== ZC3H14 (Zinc finger CCCH domain-containing protein 14), Sus scrofa ==

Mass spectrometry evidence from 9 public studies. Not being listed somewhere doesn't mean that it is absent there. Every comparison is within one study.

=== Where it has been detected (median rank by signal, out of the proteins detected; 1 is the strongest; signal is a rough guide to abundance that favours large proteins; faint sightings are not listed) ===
pancreas: rank 2000 of 6500 (2 studies, 1200 to 2900)
pancreatic ductal organoids: rank 2800 of 8300 (1 study)
granulosa cells: rank 2100 of 4300 (1 study)
jejunum: rank 2200 of 3500 (1 study)
anterior pituitary cells: rank 3500 of 6400 (1 study)
liver: rank 3600 of 5600 (1 study)
right atrium: rank 3500 of 5200 (1 study)

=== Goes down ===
240 days vs 60 days of age — backfat of Ningxiang barrow pigs — 1.3× (n=3)